Ror1 (Tyrosine-protein kinase transmembrane receptor) in Rattus norvegicus

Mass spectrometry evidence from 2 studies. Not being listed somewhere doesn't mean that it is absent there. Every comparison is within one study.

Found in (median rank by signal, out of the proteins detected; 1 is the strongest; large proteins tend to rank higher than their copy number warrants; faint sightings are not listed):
heart primordium — no. 3400 of 7200 (1 study)

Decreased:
1 day of differentiation vs undifferentiated myoblasts [membrane-enriched fraction of rat L6 myoblast cell line differentiated into myotubes]: 1.3x (n=3)
3 days of differentiation vs undifferentiated myoblasts [membrane-enriched fraction of rat L6 myoblast cell line differentiated into myotubes]: 1.8x (n=3)
7-day myotubes vs undifferentiated myoblasts [membrane-enriched fraction of rat L6 myoblast cell line differentiated into myotubes]: 2.1x (n=3)